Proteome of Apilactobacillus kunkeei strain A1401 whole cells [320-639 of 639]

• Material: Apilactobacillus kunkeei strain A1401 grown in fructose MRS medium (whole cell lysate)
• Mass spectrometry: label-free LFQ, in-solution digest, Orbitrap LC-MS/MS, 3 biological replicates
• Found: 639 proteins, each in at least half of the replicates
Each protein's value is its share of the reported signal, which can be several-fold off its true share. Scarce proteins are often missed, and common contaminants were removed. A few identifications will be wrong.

Ribose-phosphate pyrophosphokinase (A1401_09150): 0.028%; DNA gyrase subunit B (A1401_00060): 0.028%; Cell shape-determining protein MreC (A1401_05240): 0.027%; 2-methoxy-6-polyprenyl-1,4-benzoquinolmethylase, mitochondrial (A1401_13250): 0.027%; Thiamine import ATP-binding protein ThiQ (A1401_11350): 0.027%; Glutaredoxin-like protein NrdH (A1401_03700): 0.027%, seen in 2 of 3; A1401_08800: 0.027%; Formate dehydrogenase, mitochondrial (A1401_12040): 0.026%; 23S rRNA (uracil-C(5))-methyltransferase RlmCD (A1401_02290): 0.026%; DNA topoisomerase 4 subunit A (A1401_06610): 0.026%; hypothetical protein (A1401_07240): 0.026%; Formate--tetrahydrofolate ligase 1 (A1401_06850): 0.026%; Penicillin-binding protein 1F (A1401_06190): 0.026%; hypothetical protein (A1401_00490): 0.026%; Chromosomal replication initiator protein DnaA (A1401_00010): 0.025%; NH(3)-dependent NAD(+) synthetase (A1401_03390): 0.025%; Manganese-binding lipoprotein MntA (A1401_13910): 0.025%; Ribosomal RNA large subunit methyltransferase L (A1401_06890): 0.025%; tRNA threonylcarbamoyladenosine biosynthesis protein TsaB (A1401_03830): 0.025%; Aspartate-proton symporter (A1401_11320): 0.025%; Arginine transport ATP-binding protein ArtM (A1401_14790): 0.025%; Ribonucleoside-diphosphate reductase subunit beta nrdF2 (A1401_03680): 0.025%; Conserved virulence factor B (A1401_08030): 0.024%.
Threonylcarbamoyl-AMP synthase (A1401_04840): 0.024%; Malonyl CoA-acyl carrier protein transacylase (A1401_12420): 0.024%; Proline iminopeptidase (A1401_11280): 0.024%; Ribonuclease J 2 (A1401_08890): 0.024%; hypothetical protein (A1401_08700): 0.024%; Glycine--tRNA ligase alpha subunit (A1401_08140): 0.024%; Putative fructokinase (A1401_01290): 0.024%; DNA mismatch repair protein MutS (A1401_05390): 0.023%; Neutral endopeptidase (A1401_11950): 0.023%; Polyisoprenyl-teichoic acid--peptidoglycan teichoic acid transferase TagU (A1401_12920): 0.023%; Protein GrpE (A1401_08430): 0.023%; Putative pyruvate, phosphate dikinase regulatory protein (A1401_08220): 0.023%; Stage 0 sporulation protein J (A1401_02520): 0.023%; Ammonia channel (A1401_01790): 0.023%; Peptide chain release factor 3 (A1401_09880): 0.023%; Deoxyuridine 5-triphosphate nucleotidohydrolase (A1401_03520): 0.023%; Penicillin-binding protein 2B (A1401_07620): 0.023%; tRNA-dihydrouridine synthase B (A1401_03230): 0.023%; Protein Veg (A1401_02920): 0.022%; hypothetical protein (A1401_02680): 0.022%; UDP-N-acetylmuramoyl-tripeptide--D-alanyl-D- alanine ligase (A1401_03060): 0.022%; hypothetical protein (A1401_06160): 0.022%; Cysteine--tRNA ligase (A1401_03560): 0.022%.
putative bifunctional oligoribonuclease and PAP phosphatase NrnA (A1401_05440): 0.022%; Methionine-binding lipoprotein MetQ (A1401_05020): 0.022%; HTH-type transcriptional regulator GlnR (A1401_07530): 0.022%; 3-oxoacyl-[acyl-carrier-protein] synthase 3 (A1401_12440): 0.021%; Putative TrmH family tRNA/rRNA methyltransferase (A1401_03580): 0.021%; Ribonuclease Y (A1401_05370): 0.021%; A1401_08160: 0.021%; hypothetical protein (A1401_12240): 0.021%; CdaA regulatory protein CdaR (A1401_04270): 0.021%; Nicotinate phosphoribosyltransferase pncB2 (A1401_03380): 0.021%; Arginine transport system permease protein ArtQ (A1401_05280): 0.021%, seen in 2 of 3; Tyrosine-protein kinase YwqD (A1401_12900): 0.02%; Protein LacX, plasmid (A1401_07750): 0.02%; hypothetical protein (A1401_05470): 0.02%; hypothetical protein (A1401_02430): 0.02%; Acetyl-coenzyme A carboxylase carboxyl transferase subunit alpha (A1401_12360): 0.02%; Aspartate racemase (A1401_06130): 0.02%; Ribosomal large subunit pseudouridine synthase B (A1401_07980): 0.02%; Ribonuclease Z (A1401_08790): 0.02%; hypothetical protein (A1401_01170): 0.02%; Beta-Ala-Xaa dipeptidase (A1401_06040): 0.02%; Teichoic acid translocation permease protein TagG (A1401_08250): 0.02%; Acid sugar phosphatase (A1401_05720): 0.019%.
Glucose-6-phosphate isomerase (A1401_01280): 0.019%; Homoserine kinase (A1401_03430): 0.019%; L-2-hydroxyisocaproate dehydrogenase (A1401_06150): 0.019%; putative endonuclease 4 (A1401_08230): 0.019%; Vitamin B12 import ATP-binding protein BtuD (A1401_04320): 0.019%; tRNA-specific 2-thiouridylase MnmA (A1401_09190): 0.019%; HTH-type transcriptional regulator MntR (A1401_10960): 0.019%; Glyoxal reductase (A1401_01660): 0.019%; DNA repair protein RadA (A1401_03530): 0.019%; General stress protein 14 (A1401_11990): 0.019%; Energy-coupling factor transporter ATP-binding protein EcfA1 (A1401_10380): 0.019%; HPr kinase/phosphorylase (A1401_03990): 0.019%, seen in 2 of 3; hypothetical protein (A1401_02550): 0.018%; Oligopeptide transport ATP-binding protein OppF (A1401_11170): 0.018%; Xaa-Pro dipeptidyl-peptidase (A1401_11270): 0.018%; UDP-N-acetylmuramoylalanine--D-glutamate ligase (A1401_09340): 0.018%; Putative peptidyl-prolyl cis-trans isomerase (A1401_05770): 0.018%; Chaperone protein ClpB (A1401_08070): 0.018%; Putative glycosyltransferase CsbB (A1401_09950): 0.018%; Peptide methionine sulfoxide reductase MsrA (A1401_06660): 0.018%; hypothetical protein (A1401_02210): 0.017%; DNA topoisomerase 4 subunit B (A1401_06600): 0.017%; hypothetical protein (A1401_12530): 0.017%.
ATP-dependent Clp protease ATP-binding subunit ClpX (A1401_08850): 0.017%; ATP-dependent DNA helicase PcrA (A1401_10280): 0.017%; Protein translocase subunit SecY (A1401_10460): 0.017%; Thioredoxin-like protein YtpP (A1401_06300): 0.017%; 1-acyl-sn-glycerol-3-phosphate acyltransferase (A1401_08660): 0.017%; hypothetical protein (A1401_14860): 0.017%; Ribosomal protein L11 methyltransferase (A1401_08350): 0.017%; Peptidoglycan glycosyltransferase RodA (A1401_04990): 0.016%; hypothetical protein (A1401_13290): 0.016%; hypothetical protein (A1401_00770): 0.016%; hypothetical protein (A1401_01140): 0.016%; DEAD-box ATP-dependent RNA helicase CshB (A1401_05450): 0.016%; Serine hydroxymethyltransferase (A1401_01640): 0.016%; hypothetical protein (A1401_11330): 0.016%; Adenylosuccinate synthetase (A1401_02110): 0.016%; Fumarate reductase flavoprotein subunit (A1401_11070): 0.016%; Macrolide export ATP-binding/permease protein MacB (A1401_14020): 0.015%; ATP synthase epsilon chain (A1401_04940): 0.015%, seen in 2 of 3; UDP-N-acetylmuramoyl-L-alanyl-D-glutamate--L- lysine ligase (A1401_06110): 0.015%; 5-amino-6-(5-phospho-D-ribitylamino)uracilphosphatase YitU (A1401_07040): 0.015%, seen in 2 of 3; hypothetical protein (A1401_02850): 0.015%; putative PIN and TRAM-domain containing protein YacL (A1401_03540): 0.015%; Protein DegV (A1401_06700): 0.015%.
hypothetical protein (A1401_08380): 0.015%; Ribosome maturation factor RimM (A1401_07100): 0.015%; GMP reductase (A1401_02100): 0.015%; hypothetical protein (A1401_14010): 0.014%; Glycine betaine/carnitine transport ATP-binding protein GbuA (A1401_11920): 0.014%; Elongation factor 4 (A1401_08400): 0.014%; 2,3-bisphosphoglycerate-dependentphosphoglycerate mutase (A1401_11160): 0.014%; DNA helicase IV (A1401_11150): 0.014%; putative RNA methyltransferase (A1401_10210): 0.014%; Signal peptidase IB (A1401_14880): 0.014%; hypothetical protein (A1401_12160): 0.014%, seen in 2 of 3; Alpha-monoglucosyldiacylglycerol synthase (A1401_09840): 0.014%; Poly-beta-1,6-N-acetyl-D-glucosamine synthase (A1401_02700): 0.014%; Isopentenyl-diphosphate delta-isomerase (A1401_07000): 0.014%; Deoxyguanosine kinase (A1401_06050): 0.014%; Endolytic murein transglycosylase (A1401_07660): 0.014%; putative ABC transporter ATP-binding protein (A1401_04760): 0.014%; D-lactate/D-glycerate dehydrogenase (A1401_08630): 0.013%; ATP synthase subunit a (A1401_04870): 0.013%; 3-hydroxyacyl-[acyl-carrier-protein] dehydratase FabZ (A1401_12390): 0.013%; 50S ribosomal protein L36 (A1401_10430): 0.013%, seen in 2 of 3; Ribosomal RNA small subunit methyltransferase F (A1401_07030): 0.013%, seen in 2 of 3; hypothetical protein (A1401_05660): 0.013%.
tRNA uridine 5-carboxymethylaminomethyl modification enzyme MnmG (A1401_14900): 0.013%; Penicillin-binding protein 2B (A1401_09360): 0.013%; putative ATP-dependent RNA helicase YfmL (A1401_10080): 0.013%; hypothetical protein (A1401_14920): 0.013%; Sucrose-6-phosphate hydrolase (A1401_01300): 0.013%; Chaperone protein DnaJ (A1401_08410): 0.013%; Hydroxymethylpyrimidine/phosphomethylpyrimidinekinase (A1401_12090): 0.012%; Ribosomal RNA large subunit methyltransferase H (A1401_13760): 0.012%; Thiol peroxidase (A1401_05200): 0.012%; DNA topoisomerase 1 (A1401_07770): 0.012%; 16S/23S rRNA (cytidine-2-O)-methyltransferase TlyA (A1401_07390): 0.012%; hypothetical protein (A1401_11740): 0.012%; Bifunctional protein FolD protein (A1401_07430): 0.012%; Serine/threonine exchanger SteT (A1401_10110): 0.012%, seen in 2 of 3; Alcohol dehydrogenase (A1401_01400): 0.012%; Aminopeptidase N (A1401_13690): 0.012%; Alpha-galactosylglucosyldiacylglycerol synthase (A1401_09830): 0.012%; Phosphoenolpyruvate carboxylase (A1401_11800): 0.012%; Poly(ribitol-phosphate)alpha-N-acetylglucosaminyltransferase (A1401_02230): 0.012%; CDP-diacylglycerol--glycerol-3-phosphate3-phosphatidyltransferase (A1401_05340): 0.012%; Sodium, potassium, lithium and rubidium/H(+) antiporter (A1401_04240): 0.011%; Dye-decolorizing peroxidase YfeX (A1401_13770): 0.011%; Nucleoid-associated protein YbaB (A1401_03740): 0.011%, seen in 2 of 3.
Triosephosphate isomerase (A1401_04120): 0.011%; Formamidopyrimidine-DNA glycosylase (A1401_06360): 0.011%; L-cystine import ATP-binding protein TcyC (A1401_14070): 0.011%; Beta-barrel assembly-enhancing protease (A1401_07890): 0.011%; hypothetical protein (A1401_00670): 0.011%, seen in 2 of 3; Energy-dependent translational throttle protein EttA (A1401_11300): 0.011%; hypothetical protein (A1401_02200): 0.011%; Oligopeptide transport system permease protein OppC (A1401_11190): 0.011%; Low affinity potassium transport system protein kup (A1401_04360): 0.011%, seen in 2 of 3; hypothetical protein (A1401_02440): 0.011%; 30S ribosomal protein S21 (A1401_08210): 0.011%, seen in 2 of 3; tRNA pseudouridine synthase B (A1401_08460): 0.011%; hypothetical protein (A1401_12580): 0.011%; Putative lipid kinase YtlR (A1401_09120): 0.011%; Deoxyguanosine kinase (A1401_10850): 0.011%; Transcriptional repressor NrdR (A1401_06380): 0.011%; ATP-dependent helicase/nuclease subunit A (A1401_14290): 0.011%, seen in 2 of 3; Lipoteichoic acid synthase 1 (A1401_01900): 0.011%; Acetyl-coenzyme A carboxylase carboxyl transferase subunit beta (A1401_12370): 0.01%; Penicillin-binding protein 1A (A1401_06930): 0.01%; Xaa-Pro dipeptidase (A1401_00030): 0.01%, seen in 2 of 3; Hydroxymethylglutaryl-CoA synthase (A1401_08710): 0.01%; Holliday junction ATP-dependent DNA helicase RuvA (A1401_05410): 0.01%.
hypothetical protein (A1401_12570): 0.01%; tRNA N6-adenosine threonylcarbamoyltransferase (A1401_03850): 0.01%; Alpha-acetolactate decarboxylase (A1401_13320): 0.0099%; tRNA (adenine(22)-N(1))-methyltransferase (A1401_08100): 0.0099%; CRISPR-associated endonuclease Cas9 (A1401_04570): 0.0099%; Proton/sodium-glutamate symport protein (A1401_00820): 0.0097%; Oligoendopeptidase F, plasmid (A1401_09480): 0.0097%; tRNA modification GTPase MnmE (A1401_14910): 0.0097%; hypothetical protein (A1401_12800): 0.0096%; Quinone oxidoreductase 2 (A1401_13520): 0.0096%; Membrane protein insertase MisCB (A1401_07740): 0.0096%; hypothetical protein (A1401_02300): 0.0095%; DNA translocase SpoIIIE (A1401_09410): 0.0093%; Replication initiation and membrane attachment protein (A1401_06390): 0.0092%, seen in 2 of 3; putative cell division protein WhiA (A1401_04070): 0.0091%; hypothetical protein (A1401_04310): 0.0091%; HTH-type transcriptional regulator CatM (A1401_02360): 0.0091%; Endonuclease MutS2 (A1401_05520): 0.0091%; DNA polymerase I (A1401_06350): 0.009%; Protein YhgF (A1401_03410): 0.0089%; hypothetical protein (A1401_11260): 0.0089%; Cell division protein DivIB (A1401_09320): 0.0088%; hypothetical protein (A1401_03110): 0.0088%, seen in 2 of 3.
Energy-dependent translational throttle protein EttA (A1401_07860): 0.0087%; NAD kinase (A1401_09450): 0.0086%; PhoH-like protein (A1401_08190): 0.0084%; Membrane-bound lytic murein transglycosylase F (A1401_05300): 0.0082%, seen in 2 of 3; Ribonuclease P protein component (A1401_14940): 0.0082%; Carbamoyl-phosphate synthase large chain (A1401_06800): 0.008%; 2,3-bisphosphoglycerate-dependentphosphoglycerate mutase (A1401_01920): 0.0079%; L-cystine import ATP-binding protein TcyC (A1401_05290): 0.0079%; DNA polymerase III PolC-type (A1401_08530): 0.0079%; UvrABC system protein A (A1401_04050): 0.0079%; hypothetical protein (A1401_09200): 0.0078%; Cold shock protein 2 (A1401_09250): 0.0077%; General stress protein 18 (A1401_13370): 0.0077%; hypothetical protein (A1401_02990): 0.0076%; Glutamate racemase (A1401_05550): 0.0076%; Ribonuclease Y (A1401_01820): 0.0075%; hypothetical protein (A1401_14690): 0.0075%; Anaerobic ribonucleoside-triphosphate reductase (A1401_00350): 0.0073%; hypothetical protein (A1401_11460): 0.0073%; Putative NAD(P)H nitroreductase (A1401_12450): 0.0073%; Sortase A (A1401_02090): 0.0072%, seen in 2 of 3; hypothetical protein (A1401_12720): 0.0072%; putative protein YlbL (A1401_08990): 0.007%.
Oligopeptide transport ATP-binding protein OppD (A1401_11180): 0.007%; Pyrroline-5-carboxylate reductase (A1401_03350): 0.0069%; hypothetical protein (A1401_03790): 0.0069%; ATP-dependent helicase/deoxyribonuclease subunit B (A1401_14300): 0.0068%; Signal transduction histidine-protein kinase ArlS (A1401_06560): 0.0068%; hypothetical protein (A1401_02460): 0.0068%; Copper-exporting P-type ATPase B (A1401_09530): 0.0065%; Redox-sensing transcriptional repressor Rex (A1401_03870): 0.0065%; DNA mismatch repair protein MutL (A1401_05400): 0.0064%; Sporulation initiation inhibitor protein Soj (A1401_02510): 0.0064%; Thymidylate kinase (A1401_03770): 0.0064%; Ferredoxin--NADP reductase 2 (A1401_01880): 0.0063%; Regulator of sigma-W protease RasP (A1401_08550): 0.0063%; hypothetical protein (A1401_13880): 0.0063%; hypothetical protein (A1401_15020): 0.0063%; GTP pyrophosphokinase YjbM (A1401_09460): 0.0062%; hypothetical protein (A1401_11400): 0.0062%, seen in 2 of 3; Putative fructokinase (A1401_01270): 0.0061%, seen in 2 of 3; Cell division protein SepF (A1401_09290): 0.0059%, seen in 2 of 3; Divalent metal cation transporter MntH (A1401_00580): 0.0058%, seen in 2 of 3; Membrane-bound lytic murein transglycosylase F (A1401_14800): 0.0058%; putative ribosomal protein YlxQ (A1401_08490): 0.0058%; DNA ligase (A1401_10270): 0.0056%.
hypothetical protein (A1401_06320): 0.0056%; hypothetical protein (A1401_08780): 0.0056%; hypothetical protein (A1401_13920): 0.0055%, seen in 2 of 3; hypothetical protein (A1401_13380): 0.0055%; Major cardiolipin synthase ClsA (A1401_14680): 0.0055%; hypothetical protein (A1401_11420): 0.0054%; Acetolactate synthase (A1401_13480): 0.0054%; hypothetical protein (A1401_15000): 0.0054%; D-aminoacyl-tRNA deacylase (A1401_02890): 0.0053%; hypothetical protein (A1401_06490): 0.0053%; Zinc import ATP-binding protein ZnuC (A1401_14560): 0.0052%; Sensor protein kinase WalK (A1401_00480): 0.0052%; hypothetical protein (A1401_03000): 0.0052%; hypothetical protein (A1401_10030): 0.0052%; Exodeoxyribonuclease 7 large subunit (A1401_07420): 0.0051%; Na(+)/H(+) antiporter NhaC (A1401_01980): 0.0051%, seen in 2 of 3; hypothetical protein (A1401_05700): 0.0051%; Transcriptional regulator MraZ (A1401_09390): 0.005%; Adapter protein MecA (A1401_09500): 0.005%, seen in 2 of 3; Hydrogen peroxide-inducible genes activator (A1401_14130): 0.005%, seen in 2 of 3; hypothetical protein (A1401_01160): 0.0049%; hypothetical protein (A1401_07830): 0.0048%; Phosphate import ATP-binding protein PstB 3 (A1401_10010): 0.0046%.
hypothetical protein (A1401_03160): 0.0045%; A1401_11220: 0.0044%; hypothetical protein (A1401_05710): 0.0044%, seen in 2 of 3; 4-hydroxy-tetrahydrodipicolinate reductase (A1401_11660): 0.0044%, seen in 2 of 3; Cell division topological determinant MinJ (A1401_03960): 0.0043%; putative inner membrane transporter YicL (A1401_12220): 0.0043%, seen in 2 of 3; Oligoendopeptidase F, plasmid (A1401_12490): 0.0042%; hypothetical protein (A1401_13390): 0.0042%; hypothetical protein (A1401_03820): 0.004%, seen in 2 of 3; ABC-type transporter ATP-binding protein EcsA (A1401_06270): 0.0039%, seen in 2 of 3; NAD-dependent protein deacetylase (A1401_02860): 0.0037%; hypothetical protein (A1401_04500): 0.0037%, seen in 2 of 3; Folylpolyglutamate synthase (A1401_05220): 0.0036%; Putative metallo-hydrolase YycJ (A1401_00510): 0.0036%, seen in 2 of 3; [Ribosomal protein S18]-alanine N-acetyltransferase (A1401_03840): 0.0036%, seen in 2 of 3; hypothetical protein (A1401_01000): 0.0035%, seen in 2 of 3; hypothetical protein (A1401_12840): 0.0035%, seen in 2 of 3; hypothetical protein (A1401_00500): 0.0035%; Teichoic acid glycerol-phosphate primase (A1401_08260): 0.0035%; 2,3,4,5-tetrahydropyridine-2,6-dicarboxylateN-acetyltransferase (A1401_11690): 0.0035%; Ribosomal RNA small subunit methyltransferase E (A1401_08340): 0.0034%; Fructose-1,6-bisphosphatase/inositol-1-monophosphatase (A1401_09050): 0.0033%, seen in 2 of 3; hypothetical protein (A1401_11030): 0.0032%, seen in 2 of 3.
tRNA 5-methylaminomethyl-2-thiouridine biosynthesis bifunctional protein MnmC (A1401_06880): 0.0032%, seen in 2 of 3; Phosphate import ATP-binding protein PstB 3 (A1401_10020): 0.0032%, seen in 2 of 3; Replicative DNA helicase (A1401_00150): 0.0031%, seen in 2 of 3; Orotate phosphoribosyltransferase (A1401_14640): 0.003%; Putative fructokinase (A1401_14480): 0.003%, seen in 2 of 3; Primosomal protein DnaI (A1401_06400): 0.0028%, seen in 2 of 3; Transcription-repair-coupling factor (A1401_03140): 0.0028%; Cell division coordinator CpoB (A1401_09170): 0.0028%, seen in 2 of 3; hypothetical protein (A1401_02730): 0.0028%, seen in 2 of 3; Putative L,D-transpeptidase YciB (A1401_00750): 0.0028%, seen in 2 of 3; Chromosome partition protein Smc (A1401_07190): 0.0028%; 2,3-cyclic-nucleotide2-phosphodiesterase/3-nucleotidase (A1401_01830): 0.0025%, seen in 2 of 3; Carbamoyl-phosphate synthase small chain (A1401_06810): 0.0024%, seen in 2 of 3; Holliday junction ATP-dependent DNA helicase RuvB (A1401_05420): 0.0023%, seen in 2 of 3; CCA-adding enzyme (A1401_07870): 0.0021%, seen in 2 of 3; tRNA-specific adenosine deaminase (A1401_08970): 0.0019%, seen in 2 of 3; Aspartate ammonia-lyase (A1401_00280): 0.0017%, seen in 2 of 3; Protein RibT (A1401_08010): 0.0017%, seen in 2 of 3; Aminopeptidase E (A1401_14830): 0.0014%, seen in 2 of 3; hypothetical protein (A1401_02160): 0.0014%, seen in 2 of 3; A1401_06690: 0.0012%, seen in 2 of 3.